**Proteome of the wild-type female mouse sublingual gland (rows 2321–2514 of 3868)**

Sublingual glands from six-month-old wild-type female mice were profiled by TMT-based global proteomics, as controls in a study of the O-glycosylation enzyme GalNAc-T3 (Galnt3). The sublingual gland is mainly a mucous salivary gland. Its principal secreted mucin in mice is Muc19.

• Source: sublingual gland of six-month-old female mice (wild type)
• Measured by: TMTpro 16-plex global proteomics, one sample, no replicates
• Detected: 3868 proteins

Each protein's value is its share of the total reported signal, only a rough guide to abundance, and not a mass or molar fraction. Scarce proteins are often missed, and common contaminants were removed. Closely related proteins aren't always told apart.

Tmx3: 43 ppm; Pnn: 43 ppm; Serpinf2: 43 ppm; Pef1: 43 ppm; Klc1: 43 ppm; Me3: 43 ppm; Eif1: 43 ppm; Psmd10: 43 ppm; Cldn10: 43 ppm; Cc2d1b: 43 ppm; Golim4: 43 ppm; Vps4a: 43 ppm; Siglec1: 42 ppm.
Rap1a: 42 ppm; Gnao1: 42 ppm; Vwa1: 42 ppm; Entpd1: 42 ppm; Gnb1: 42 ppm; Ppp3r1: 42 ppm; Ikzf4: 42 ppm; Dock1: 42 ppm; Mob1b: 42 ppm; Aamdc: 42 ppm; Ppil1: 42 ppm; Bola1: 42 ppm; Sgta: 42 ppm.
Cyb5b: 42 ppm; Cetn2: 42 ppm; Agk: 42 ppm; Pon2: 42 ppm; Ppm1l: 42 ppm; Nup62: 42 ppm; Atp6v0a2: 42 ppm; Nup98: 42 ppm; Hsdl2: 42 ppm; Ifi35: 42 ppm; Sdcbp: 42 ppm; MLV-related proviral Env polyprotein (P10404): 42 ppm; Lmf1: 42 ppm.
Metap1: 41 ppm; Kgd4: 41 ppm; Qtrt1: 41 ppm; Entpd2: 41 ppm; Dym: 41 ppm; Cr1l: 41 ppm; Tmf1: 41 ppm; Ik: 41 ppm; Prom1: 41 ppm; Gmpr2: 41 ppm; Fkbp8: 41 ppm; Rab17: 41 ppm; Nedd8: 41 ppm.
Pecr: 41 ppm; Gnmt: 41 ppm; Spart: 41 ppm; Fcsk: 40 ppm; Mrc1: 40 ppm; Ctsf: 40 ppm; Cops5: 40 ppm; Scarb2: 40 ppm; Rnps1: 40 ppm; Znf629: 40 ppm; Dkc1: 40 ppm; Psmd9: 40 ppm; Cma1: 40 ppm.
Gdpgp1: 40 ppm; Tmx2: 40 ppm; Ermp1: 40 ppm; Myo1d: 40 ppm; Rad23a: 40 ppm; Snap29: 40 ppm; Fam162a: 40 ppm; Ergic3: 39 ppm; Polr2e: 39 ppm; Pkp4: 39 ppm; Slc25a13: 39 ppm; Lamc3: 39 ppm; Snapin: 39 ppm.
Cnp: 39 ppm; U2surp: 39 ppm; Fam98a: 39 ppm; Nub1: 39 ppm; Snca: 39 ppm; Appl1: 39 ppm; Ces2c: 39 ppm; Poldip2: 39 ppm; Bud31: 39 ppm; Yy1: 39 ppm; Rabac1: 39 ppm; Sart1: 39 ppm; Dynlrb1: 39 ppm.
Nudt4: 38 ppm; Arfrp1: 38 ppm; Pkp1: 38 ppm; Erap1: 38 ppm; Trim29: 38 ppm; Pdlim3: 38 ppm; Commd3: 38 ppm; Cops7a: 38 ppm; Cfd: 38 ppm; Ctdp1: 38 ppm; Bles03: 38 ppm; Cdh13: 38 ppm; Vti1b: 38 ppm.
Ano10: 38 ppm; Scrn2: 38 ppm; Abat: 38 ppm; Pdpr: 38 ppm; Xrcc6: 38 ppm; Nrdc: 38 ppm; Gorasp1: 38 ppm; Rnpepl1: 38 ppm; Scd3: 38 ppm; S100a1: 38 ppm; Htra2: 37 ppm; Cul5: 37 ppm; Iscu: 37 ppm.
Eif4ebp1: 37 ppm; Nek9: 37 ppm; Emc7: 37 ppm; Lrrc57: 37 ppm; H2-Q10: 37 ppm; Htatsf1: 37 ppm; Mzb1: 37 ppm; Rock1: 37 ppm; Slc39a11: 37 ppm; Stam2: 37 ppm; Ube2k: 37 ppm; Mboat7: 37 ppm; Cwc15: 37 ppm.
Faf1: 36 ppm; Ctdsp1: 36 ppm; Eipr1: 36 ppm; Magi1: 36 ppm; Mpc2: 36 ppm; Lrp1: 36 ppm; Tor1b: 36 ppm; UPF0598 protein C8orf82 homolog (Q8VE95): 36 ppm; Mcam: 36 ppm; Mtor: 36 ppm; Sirpa: 36 ppm; Tmem33: 36 ppm; Thumpd3: 36 ppm.
Dnajb1: 36 ppm; Atad1: 36 ppm; Pcyt1a: 36 ppm; Urod: 36 ppm; Kras: 36 ppm; Abcf2: 36 ppm; Stx18: 36 ppm; Apoc3: 36 ppm; Tmtc3: 36 ppm; Cadps2: 36 ppm; Nae1: 35 ppm; Synrg: 35 ppm; Xrn2: 35 ppm.
Atp2c1: 35 ppm; Cryzl2: 35 ppm; Pdk2: 35 ppm; Stk38: 35 ppm; Acot11: 35 ppm; Ado: 35 ppm; Stag1: 35 ppm; Ubfd1: 35 ppm; Vps51: 35 ppm; Ttll12: 35 ppm; Acsf3: 35 ppm; Rmdn3: 35 ppm; Fmo1: 34 ppm.
Ube2v2: 34 ppm; Lars2: 34 ppm; Efr3a: 34 ppm; Kdsr: 34 ppm; Herpud1: 34 ppm; Cnpy4: 34 ppm; Stk3: 34 ppm; Prxl2b: 34 ppm; Stx4: 34 ppm; Bax: 34 ppm; Nadk2: 34 ppm; Dhx36: 34 ppm; Ogt: 34 ppm.
Dusp23: 34 ppm; Wdr11: 34 ppm; Thtpa: 34 ppm; Nfix: 34 ppm; Psme3ip1: 34 ppm; Entpd4: 34 ppm; Sorl1: 34 ppm; Cfi: 34 ppm; Ube3a: 34 ppm; Dpf2: 34 ppm; Tpk1: 34 ppm; Mob4: 34 ppm.